I79_013360, Bleomycin hydrolase, Cricetulus griseus [G3HR96]

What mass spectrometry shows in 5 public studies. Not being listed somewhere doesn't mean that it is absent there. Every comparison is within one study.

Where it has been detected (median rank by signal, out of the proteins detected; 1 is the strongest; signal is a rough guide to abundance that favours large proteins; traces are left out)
- CHO-K1 cells	#730 of 3700 (4 studies, 320 to 1200)
- V79 cells	#680 of 2200 (1 study)
- CHO-K1GS cells	#2500 of 4700 (1 study)